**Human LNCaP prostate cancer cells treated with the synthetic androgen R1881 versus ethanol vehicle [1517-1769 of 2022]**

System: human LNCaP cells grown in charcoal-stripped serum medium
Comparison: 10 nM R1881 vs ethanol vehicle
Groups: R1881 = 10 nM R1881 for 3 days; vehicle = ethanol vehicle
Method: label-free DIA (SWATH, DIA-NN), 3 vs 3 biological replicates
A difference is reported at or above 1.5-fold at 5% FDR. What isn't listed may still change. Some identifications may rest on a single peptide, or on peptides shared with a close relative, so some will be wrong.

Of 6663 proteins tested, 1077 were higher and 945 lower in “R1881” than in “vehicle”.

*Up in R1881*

| gene name | protein name | factor | same direction in |
| --- | --- | --- | --- |
| ULK1 | Serine/threonine-protein kinase ULK1 | 1.7× | 3/3 |
| PHPT1 | 14 kDa phosphohistidine phosphatase | 1.7× | 3/3 |
| RAB2B | Ras-related protein Rab-2B | 1.7× | 3/3 |
| MIA2 | Melanoma inhibitory activity protein 2 | 1.7× | 3/3 |
| ANKFY1 | Rabankyrin-5 | 1.7× | 3/3 |
| TEX2 | Testis-expressed protein 2 | 1.7× | 3/3 |
| FNBP1 | Formin-binding protein 1 | 1.7× | 3/3 |
| KRTCAP3 | Keratinocyte-associated protein 3 | 1.7× | 3/3 |
| CRELD1 | Protein disulfide isomerase CRELD1 | 1.7× | 3/3 |
| SREBF1 | Sterol regulatory element-binding protein 1 | 1.7× | 3/3 |
| COPE | Coatomer subunit epsilon | 1.7× | 3/3 |
| OCRL | Inositol polyphosphate 5-phosphatase OCRL | 1.7× | 3/3 |
| ARSD | Arylsulfatase D | 1.7× | 3/3 |
| CTSA | Lysosomal protective protein | 1.7× | 3/3 |
| ITPKC | Inositol-trisphosphate 3-kinase C | 1.7× | 3/3 |
| ARHGAP1 | Rho GTPase-activating protein 1 | 1.7× | 3/3 |
| COG5 | Conserved oligomeric Golgi complex subunit 5 | 1.7× | 3/3 |
| MYO1C | Unconventional myosin-Ic | 1.7× | 3/3 |
| TM9SF4 | Transmembrane 9 superfamily member 4 | 1.7× | 3/3 |
| ANO10 | Anoctamin-10 | 1.7× | 3/3 |
| KDM4B | Lysine-specific demethylase 4B | 1.7× | 3/3 |
| ATP1B3 | Sodium/potassium-transporting ATPase subunit beta-3 | 1.7× | 3/3 |
| FAM83H | Protein FAM83H | 1.7× | 3/3 |
| ITGB5 | Integrin beta-5 | 1.7× | 3/3 |
| PSMD5 | 26S proteasome non-ATPase regulatory subunit 5 | 1.7× | 3/3 |
| COX6A1 | Cytochrome c oxidase subunit 6A1, mitochondrial | 1.7× | 3/3 |
| PRAMEF19/PRAMEF18 | PRAME family member 19 | 1.7× | 3/3 |
| RAB11B | Ras-related protein Rab-11B | 1.7× | 3/3 |
| DYNLT3 | Dynein light chain Tctex-type 3 | 1.7× | 3/3 |
| NTAQ1 | Protein N-terminal glutamine amidohydrolase | 1.7× | 3/3 |
| PI4K2A | Phosphatidylinositol 4-kinase type 2-alpha | 1.7× | 3/3 |
| MFN1 | Mitofusin-1 | 1.7× | 3/3 |
| SPINT2 | Kunitz-type protease inhibitor 2 | 1.7× | 3/3 |
| YIPF6 | Protein YIPF6 | 1.7× | 3/3 |
| COPA | Coatomer subunit alpha | 1.7× | 3/3 |
| BLVRB | Flavin reductase (NADPH) | 1.7× | 3/3 |
| DNPEP | Aspartyl aminopeptidase | 1.7× | 3/3 |
| CD2AP | CD2-associated protein | 1.7× | 3/3 |
| FAM114A1 | Protein NOXP20 | 1.7× | 3/3 |
| COPB2 | Coatomer subunit beta' | 1.7× | 3/3 |
| PC | Pyruvate carboxylase, mitochondrial | 1.7× | 3/3 |
| FLNB | Filamin-B | 1.7× | 3/3 |
| TSTD1 | Thiosulfate:glutathione sulfurtransferase | 1.7× | 3/3 |
| LRRC59 | Leucine-rich repeat-containing protein 59 | 1.7× | 3/3 |
| PGK1 | Phosphoglycerate kinase 1 | 1.7× | 3/3 |
| SND1 | Staphylococcal nuclease domain-containing protein 1 | 1.7× | 3/3 |
| GCHFR | GTP cyclohydrolase 1 feedback regulatory protein | 1.7× | 3/3 |
| ZNF217 | Zinc finger protein 217 | 1.7× | 3/3 |
| WWP1 | NEDD4-like E3 ubiquitin-protein ligase WWP1 | 1.7× | 3/3 |
| RAB24 | Ras-related protein Rab-24 | 1.7× | 3/3 |
| ALG12 | Dol-P-Man:Man(7)GlcNAc(2)-PP-Dol alpha-1,6-mannosyltransferase | 1.6× | 3/3 |
| MBP | Myelin basic protein | 1.6× | 3/3 |
| PDXDC1 | Pyridoxal-dependent decarboxylase domain-containing protein 1 | 1.6× | 3/3 |
| TMEM208 | Transmembrane protein 208 | 1.6× | 3/3 |
| NHERF2 | Na(+)/H(+) exchange regulatory cofactor NHE-RF2 | 1.6× | 3/3 |
| PICK1 | PRKCA-binding protein | 1.6× | 3/3 |
| VCY | Testis-specific basic protein Y 1 | 1.6× | 2/2 |
| RUSC1 | AP-4 complex accessory subunit RUSC1 | 1.6× | 3/3 |
| HINT1 | Adenosine 5'-monophosphoramidase HINT1 | 1.6× | 3/3 |
| DIP2C | Disco-interacting protein 2 homolog C | 1.6× | 3/3 |
| TMEM268 | Transmembrane protein 268 | 1.6× | 3/3 |
| FRMD8 | FERM domain-containing protein 8 | 1.6× | 3/3 |
| MARCHF6 | E3 ubiquitin-protein ligase MARCHF6 | 1.6× | 3/3 |
| EFNA5 | Ephrin-A5 | 1.6× | 3/3 |
| DCXR | L-xylulose reductase | 1.6× | 3/3 |
| GBP2 | Guanylate-binding protein 2 | 1.6× | 3/3 |
| CLDN3 | Claudin-3 | 1.6× | 3/3 |
| ARMCX3 | Armadillo repeat-containing X-linked protein 3 | 1.6× | 3/3 |
| GSTZ1 | Maleylacetoacetate isomerase | 1.6× | 3/3 |
| HGSNAT | Heparan-alpha-glucosaminide N-acetyltransferase | 1.6× | 3/3 |
| MAGED2 | Melanoma-associated antigen D2 | 1.6× | 3/3 |
| GOLGB1 | Golgin subfamily B member 1 | 1.6× | 3/3 |
| SLC35A2 | UDP-galactose translocator | 1.6× | 3/3 |
| TC2N | Tandem C2 domains nuclear protein | 1.6× | 3/3 |
| LRRC26 | Leucine-rich repeat-containing protein 26 | 1.6× | 3/3 |
| TMEM263 | Transmembrane protein 263 | 1.6× | 3/3 |
| MAP2K4 | Dual specificity mitogen-activated protein kinase kinase 4 | 1.6× | 3/3 |
| YTHDF1 | YTH domain-containing family protein 1 | 1.6× | 3/3 |
| GOT2 | Aspartate aminotransferase, mitochondrial | 1.6× | 3/3 |
| CYB5R3 | NADH-cytochrome b5 reductase 3 | 1.6× | 3/3 |
| CAMKK2 | Calcium/calmodulin-dependent protein kinase kinase 2 | 1.6× | 3/3 |
| LAMA5 | Laminin subunit alpha-5 | 1.6× | 3/3 |
| PACSIN1 | Protein kinase C and casein kinase substrate in neurons protein 1 | 1.6× | 3/3 |
| APLP2 | Amyloid beta precursor like protein 2 | 1.6× | 3/3 |
| PEA15 | Astrocytic phosphoprotein PEA-15 | 1.6× | 3/3 |
| PITRM1 | Presequence protease, mitochondrial | 1.6× | 3/3 |
| TMOD3 | Tropomodulin-3 | 1.6× | 3/3 |
| MYO5A | Unconventional myosin-Va | 1.6× | 3/3 |
| MTM1 | Myotubularin | 1.6× | 3/3 |
| COPG1 | Coatomer subunit gamma-1 | 1.6× | 3/3 |
| MIEN1 | Migration and invasion enhancer 1 | 1.6× | 3/3 |
| MAP7 | Ensconsin | 1.6× | 3/3 |
| KRT19 | Keratin, type I cytoskeletal 19 | 1.6× | 3/3 |
| PTPN6 | Tyrosine-protein phosphatase non-receptor type 6 | 1.6× | 3/3 |
| SLC35F5 | Solute carrier family 35 member F5 | 1.6× | 3/3 |
| MTHFR | Methylenetetrahydrofolate reductase (NADPH) | 1.6× | 3/3 |
| DNM1 | Dynamin-1 | 1.6× | 3/3 |
| TSPAN13 | Tetraspanin-13 | 1.6× | 3/3 |
| CERS6 | Ceramide synthase 6 | 1.6× | 3/3 |
| ARCN1 | Coatomer subunit delta | 1.6× | 3/3 |
| CLN5 | Bis(monoacylglycero)phosphate synthase CLN5 | 1.6× | 3/3 |
| BET1 | BET1 homolog | 1.6× | 3/3 |
| AMDHD2 | N-acetylglucosamine-6-phosphate deacetylase | 1.6× | 3/3 |
| LMF2 | Lipase maturation factor 2 | 1.6× | 3/3 |
| CLCN7 | H(+)/Cl(-) exchange transporter 7 | 1.6× | 3/3 |
| LYPLAL1 | Lysophospholipase-like protein 1 | 1.6× | 3/3 |
| ACLY | ATP-citrate synthase | 1.6× | 3/3 |
| XPNPEP1 | Xaa-Pro aminopeptidase 1 | 1.6× | 3/3 |
| CYFIP1 | Cytoplasmic FMR1-interacting protein 1 | 1.6× | 3/3 |
| SLC35F6 | Solute carrier family 35 member F6 | 1.6× | 3/3 |
| B4GALT7 | Beta-1,4-galactosyltransferase 7 | 1.6× | 3/3 |
| WASL | Actin nucleation-promoting factor WASL | 1.6× | 3/3 |
| PNPLA6 | Patatin-like phospholipase domain-containing protein 6 | 1.6× | 3/3 |
| TMEM35B | Transmembrane protein 35B | 1.6× | 2/2 |
| RER1 | Protein RER1 | 1.6× | 3/3 |
| PICALM | Phosphatidylinositol-binding clathrin assembly protein | 1.6× | 3/3 |
| FECH | Ferrochelatase, mitochondrial | 1.6× | 3/3 |
| STAT3 | Signal transducer and activator of transcription 3 | 1.6× | 3/3 |
| SSH3 | Protein phosphatase Slingshot homolog 3 | 1.6× | 3/3 |
| FERMT2 | Fermitin family homolog 2 | 1.6× | 3/3 |
| SMPD2 | Sphingomyelin phosphodiesterase 2 | 1.6× | 3/3 |
| PTPRJ | Receptor-type tyrosine-protein phosphatase eta | 1.6× | 3/3 |
| ARHGEF18 | Rho guanine nucleotide exchange factor 18 | 1.6× | 3/3 |
| ARRB1 | Beta-arrestin-1 | 1.6× | 3/3 |
| DHRS2 | Dehydrogenase/reductase SDR family member 2, mitochondrial | 1.6× | 3/3 |
| EPN2 | Epsin-2 | 1.6× | 3/3 |

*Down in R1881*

| symbol | protein name | factor | same direction in |
| --- | --- | --- | --- |
| GTPBP8 | GTP-binding protein 8 | 1.6× | 3/3 |
| MYCBP2 | E3 ubiquitin-protein ligase MYCBP2 | 1.6× | 3/3 |
| ZNF460 | Zinc finger protein 460 | 1.6× | 2/2 |
| DDX52 | Probable ATP-dependent RNA helicase DDX52 | 1.6× | 3/3 |
| GPX8 | Probable glutathione peroxidase 8 | 1.6× | 3/3 |
| MAX | Protein max | 1.6× | 3/3 |
| USP36 | Ubiquitin carboxyl-terminal hydrolase 36 | 1.6× | 3/3 |
| BMS1 | Ribosome biogenesis protein BMS1 homolog | 1.6× | 3/3 |
| SUPT7L | STAGA complex 65 subunit gamma | 1.6× | 3/3 |
| FCF1 | rRNA-processing protein FCF1 homolog | 1.6× | 3/3 |
| SORL1 | Sortilin-related receptor | 1.6× | 3/3 |
| DDX39A | ATP-dependent RNA helicase DDX39A | 1.6× | 3/3 |
| DPYSL2 | Dihydropyrimidinase-related protein 2 | 1.6× | 3/3 |
| GTPBP4 | GTP-binding protein 4 | 1.6× | 3/3 |
| MAGEA3 | Melanoma-associated antigen 3 | 1.6× | 3/3 |
| FTO | Alpha-ketoglutarate-dependent dioxygenase FTO | 1.6× | 3/3 |
| SNRPF | Small nuclear ribonucleoprotein F | 1.6× | 3/3 |
| SP9 | Transcription factor Sp9 | 1.6× | 3/3 |
| NKRF | NF-kappa-B-repressing factor | 1.6× | 3/3 |
| RIOK2 | Serine/threonine-protein kinase RIO2 | 1.6× | 3/3 |
| RRP15 | RRP15-like protein | 1.6× | 3/3 |
| MYBBP1A | Myb-binding protein 1A | 1.6× | 3/3 |
| ELP3 | Elongator complex protein 3 | 1.6× | 3/3 |
| INTS13 | Integrator complex subunit 13 | 1.6× | 3/3 |
| TOE1 | Target of EGR1 protein 1 | 1.6× | 3/3 |
| GULP1 | PTB domain-containing engulfment adapter protein 1 | 1.6× | 3/3 |
| ANAPC4 | Anaphase-promoting complex subunit 4 | 1.6× | 3/3 |
| NCL | Nucleolin | 1.6× | 3/3 |
| UTP11 | Probable U3 small nucleolar RNA-associated protein 11 | 1.6× | 3/3 |
| PPP1R14B | Protein phosphatase 1 regulatory subunit 14B | 1.6× | 3/3 |
| EEFSEC | Selenocysteine-specific elongation factor | 1.6× | 3/3 |
| H2AC21 | Histone H2A type 2-B | 1.6× | 3/3 |
| C19orf47 | Uncharacterized protein C19orf47 | 1.6× | 3/3 |
| PSMG2 | Proteasome assembly chaperone 2 | 1.6× | 3/3 |
| METTL2A | tRNA N(3)-cytidine methyltransferase METTL2A | 1.6× | 3/3 |
| EP400 | E1A-binding protein p400 | 1.6× | 3/3 |
| TUBGCP4 | Gamma-tubulin complex component 4 | 1.6× | 3/3 |
| NRF1 | Nuclear respiratory factor 1 | 1.6× | 3/3 |
| CMIP | C-Maf-inducing protein | 1.6× | 3/3 |
| SURF2 | Surfeit locus protein 2 | 1.6× | 3/3 |
| EBNA1BP2 | Probable rRNA-processing protein EBP2 | 1.6× | 3/3 |
| ADNP | Activity-dependent neuroprotector homeobox protein | 1.6× | 3/3 |
| DDX27 | Probable ATP-dependent RNA helicase DDX27 | 1.6× | 3/3 |
| TRMT2A | tRNA (uracil-5-)-methyltransferase homolog A | 1.6× | 3/3 |
| CDKN1A | Cyclin-dependent kinase inhibitor 1 | 1.6× | 3/3 |
| TIA1 | Cytotoxic granule associated RNA binding protein TIA1 | 1.6× | 3/3 |
| AFG2B | ATPase family gene 2 protein homolog B | 1.6× | 3/3 |
| RPRD1A | Regulation of nuclear pre-mRNA domain-containing protein 1A | 1.6× | 3/3 |
| IFT81 | Intraflagellar transport protein 81 homolog | 1.6× | 3/3 |
| ARL2BP | ADP-ribosylation factor-like protein 2-binding protein | 1.6× | 3/3 |
| EPN3 | Epsin-3 | 1.6× | 3/3 |
| MTHFD1 | C-1-tetrahydrofolate synthase, cytoplasmic | 1.6× | 3/3 |
| GTF3C5 | General transcription factor 3C polypeptide 5 | 1.6× | 3/3 |
| RABEPK | Rab9 effector protein with kelch motifs | 1.6× | 3/3 |
| TXLNG | Gamma-taxilin | 1.6× | 3/3 |
| RNASET2 | Ribonuclease T2 | 1.6× | 3/3 |
| EHMT1 | Histone-lysine N-methyltransferase EHMT1 | 1.6× | 3/3 |
| RRP7A | Ribosomal RNA-processing protein 7 homolog A | 1.6× | 3/3 |
| ZNF768 | Zinc finger protein 768 | 1.6× | 3/3 |
| CHD4 | Chromodomain-helicase-DNA-binding protein 4 | 1.6× | 3/3 |
| UMPS | Uridine 5'-monophosphate synthase | 1.6× | 3/3 |
| CUSTOS | Protein CUSTOS | 1.6× | 3/3 |
| FASTKD1 | FAST kinase domain-containing protein 1, mitochondrial | 1.6× | 3/3 |
| RSL1D1 | Ribosomal L1 domain-containing protein 1 | 1.6× | 3/3 |
| RAB20 | Ras-related protein Rab-20 | 1.6× | 3/3 |
| ACSM3 | Acyl-coenzyme A synthetase ACSM3, mitochondrial | 1.6× | 3/3 |
| ATRX | Transcriptional regulator ATRX | 1.6× | 3/3 |
| LYSMD2 | LysM and putative peptidoglycan-binding domain-containing protein 2 | 1.6× | 3/3 |
| IFT74 | Intraflagellar transport protein 74 homolog | 1.6× | 3/3 |
| PHF2 | Lysine-specific demethylase PHF2 | 1.6× | 3/3 |
| ZNF787 | Zinc finger protein 787 | 1.6× | 3/3 |
| CHD1L | Chromodomain-helicase-DNA-binding protein 1-like | 1.6× | 3/3 |
| SLC35E2B | Solute carrier family 35 member E2B | 1.6× | 3/3 |
| TCTN3 | Tectonic-3 | 1.6× | 3/3 |
| BRD2 | Bromodomain-containing protein 2 | 1.6× | 3/3 |
| PTCD2 | Pentatricopeptide repeat-containing protein 2, mitochondrial | 1.6× | 3/3 |
| KIF2A | Kinesin-like protein KIF2A | 1.6× | 3/3 |
| RPUSD4 | Pseudouridylate synthase RPUSD4, mitochondrial | 1.6× | 3/3 |
| SETX | Probable helicase senataxin | 1.6× | 3/3 |
| NDRG2 | Protein NDRG2 | 1.6× | 3/3 |
| NCBP1 | Nuclear cap-binding protein subunit 1 | 1.6× | 3/3 |
| CBX8 | Chromobox protein homolog 8 | 1.5× | 3/3 |
| GNL2 | Nucleolar GTP-binding protein 2 | 1.5× | 3/3 |
| CEP170 | Centrosomal protein of 170 kDa | 1.5× | 3/3 |
| UTP18 | U3 small nucleolar RNA-associated protein 18 homolog | 1.5× | 3/3 |
| MORC2 | ATPase MORC2 | 1.5× | 3/3 |
| NDUFAB1 | Acyl carrier protein, mitochondrial | 1.5× | 3/3 |
| SSRP1 | FACT complex subunit SSRP1 | 1.5× | 3/3 |
| H2AX | Histone H2AX | 1.5× | 3/3 |
| MTCL2 | Microtubule cross-linking factor 2 | 1.5× | 3/3 |
| TCEAL4 | Transcription elongation factor A protein-like 4 | 1.5× | 3/3 |
| LRRK1 | Leucine-rich repeat serine/threonine-protein kinase 1 | 1.5× | 3/3 |
| HELZ | Probable helicase with zinc finger domain | 1.5× | 3/3 |
| ELP6 | Elongator complex protein 6 | 1.5× | 3/3 |
| CHST2 | Carbohydrate sulfotransferase 2 | 1.5× | 3/3 |
| MORF4L1 | Mortality factor 4-like protein 1 | 1.5× | 3/3 |
| BRIX1 | Ribosome biogenesis protein BRX1 homolog | 1.5× | 3/3 |
| MED1 | Mediator of RNA polymerase II transcription subunit 1 | 1.5× | 3/3 |
| PPAN | Suppressor of SWI4 1 homolog | 1.5× | 3/3 |
| INTS9 | Integrator complex subunit 9 | 1.5× | 3/3 |
| FBXL6 | F-box/LRR-repeat protein 6 | 1.5× | 3/3 |
| CHD8 | Chromodomain-helicase-DNA-binding protein 8 | 1.5× | 3/3 |
| INO80E | INO80 complex subunit E | 1.5× | 3/3 |
| TSEN34 | tRNA-splicing endonuclease subunit Sen34 | 1.5× | 3/3 |
| DNAJC7 | DnaJ homolog subfamily C member 7 | 1.5× | 3/3 |
| PDSS2 | All trans-polyprenyl-diphosphate synthase PDSS2 | 1.5× | 3/3 |
| XPA | DNA repair protein complementing XP-A cells | 1.5× | 3/3 |
| ZNF254 | Zinc finger protein 254 | 1.5× | 3/3 |
| SRBD1 | S1 RNA-binding domain-containing protein 1 | 1.5× | 3/3 |
| ELL | RNA polymerase II elongation factor ELL | 1.5× | 3/3 |
| BCAM | Basal cell adhesion molecule | 1.5× | 3/3 |
| METTL16 | RNA N(6)-adenosine-methyltransferase METTL16 | 1.5× | 3/3 |
| WRAP73 | WD repeat-containing protein WRAP73 | 1.5× | 3/3 |
| NDUFA3 | NADH dehydrogenase [ubiquinone] 1 alpha subcomplex subunit 3 | 1.5× | 3/3 |
| VASN | Vasorin | 1.5× | 3/3 |
| DDX28 | Probable ATP-dependent RNA helicase DDX28 | 1.5× | 3/3 |
| TUBAL3 | Tubulin alpha chain-like 3 | 1.5× | 3/3 |
| PNP | Purine nucleoside phosphorylase | 1.5× | 3/3 |
| RRP12 | RRP12-like protein | 1.5× | 3/3 |
| FBXO21 | F-box only protein 21 | 1.5× | 3/3 |
| NSA2 | Ribosome biogenesis protein NSA2 homolog | 1.5× | 3/3 |
| LAS1L | Ribosomal biogenesis protein LAS1L | 1.5× | 3/3 |
| ASH2L | Set1/Ash2 histone methyltransferase complex subunit ASH2 | 1.5× | 3/3 |
| DPYSL5 | Dihydropyrimidinase-related protein 5 | 1.5× | 3/3 |
| H1-10 | Histone H1.10 | 1.5× | 3/3 |
| FOLH1 | Glutamate carboxypeptidase 2 | 1.5× | 3/3 |
| BOLA1 | BolA-like protein 1 | 1.5× | 3/3 |